Rattus norvegicus Col4a1, Collagen type IV alpha 1 chain

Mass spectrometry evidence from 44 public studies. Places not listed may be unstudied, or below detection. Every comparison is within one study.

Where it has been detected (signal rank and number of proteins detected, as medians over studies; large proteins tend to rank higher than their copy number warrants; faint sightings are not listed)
trigeminal ganglion: no. 280 of 4800 (1 study)
glomerulus: no. 490 of 6200 (1 study)
skeletal muscle: no. 450 of 3400 (1 study)
colon: no. 360 of 1800 (1 study)
kidney: no. 690 of 5100 (3 studies, 440 to 2600)
ovary: no. 520 of 2400 (1 study)
heart: no. 760 of 4300 (8 studies, middle half 480 to 1500)
submandibular gland: no. 840 of 4700 (1 study)
atrial cardiomyocytes: no. 850 of 4400 (1 study)
Sertoli cells: no. 1000 of 4400 (1 study)
bone marrow mesenchymal stromal cells: no. 1400 of 7300 (1 study)
periodontal ligament: no. 420 of 600 (1 study)
ependymal cells: no. 620 of 1100 (1 study)
cardiomyocyte-neuron co-culture: no. 950 of 2500 (1 study)
biotube graft: no. 780 of 1600 (1 study)
heart left ventricle: no. 1200 of 3300 (3 studies, 1100 to 1400)
cardiac fibroblasts: no. 1200 of 2800 (1 study)
primitive heart tube: no. 1900 of 7100 (1 study)
R28 cells: no. 1500 of 4200 (1 study)
cardiomyocytes: no. 1600 of 4000 (3 studies, 1400 to 2900)
astrocytes: no. 1600 of 3700 (1 study)
testis: no. 2100 of 5600 (1 study)
cerebral cortex: no. 2100 of 3900 (1 study)
heart primordium: no. 2900 of 7200 (1 study)
kidney tubules: no. 2800 of 5900 (1 study)
medial amygdala: no. 2500 of 4500 (1 study)
medial prefrontal cortex: no. 2600 of 4500 (1 study)
neurointermediate lobe of pituitary: no. 3600 of 7400 (2 studies, 2700 to 4400)
lung: no. 3900 of 7600 (2 studies, 1900 to 5900)
hippocampus: no. 3800 of 6700 (2 studies, 2300 to 5200)

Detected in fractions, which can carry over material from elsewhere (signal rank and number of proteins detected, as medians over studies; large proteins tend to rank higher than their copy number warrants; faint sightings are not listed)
neonatal ventricular myocytes, culture medium: no. 62 of 620 (1 study)
cardiomyocytes, membranes and myofilaments: no. 360 of 1500 (1 study)

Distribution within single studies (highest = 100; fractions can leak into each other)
skeletal muscle 100, lung 16, testis 16, kidney 10
microvascular fragment spheroids 100, tumor cell spheroids 45, angiotumoroids 33

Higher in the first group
right cerebral cortex of adult rats; MCAO with 14 days reperfusion vs sham: 1.9× (n=4)
heart tissue of rats; 15 days vs day of myocardial infarction, untreated: 1.8× (n=3)
neonatal rat ventricular myocytes in culture; Tbx18 transduction vs GFP transduction: 1.4× (n=5)

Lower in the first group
angiotumoroids of primary rat breast tumor cells co-cultured with adipose-derived microvascular fragments in low-attachment culture vs spheroids of rat adipose-derived microvascular fragments grown in low-attachment culture; angiotumoroid (tumor cells plus microvascular fragments) vs microvascular fragment spheroid: 3× (n=4)
membrane-enriched fraction of rat L6 myoblast cell line differentiated into myotubes; 7-day myotubes vs undifferentiated myoblasts: 1.3× (n=3)

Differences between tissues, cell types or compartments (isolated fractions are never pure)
Rattus norvegicus; cardiac fibroblasts vs cardiomyocytes: 1.7× higher (n=3)
Rattus norvegicus; kidney vs liver: quantified only in kidney (n=3)
Rattus norvegicus; tubules vs glomeruli, after ex vivo perifusion: 15× lower (n=3)
Rattus norvegicus; leg muscle vs kidney: 9.5× higher (n=4)
Rattus norvegicus; testis vs kidney: 1.6× higher (n=4)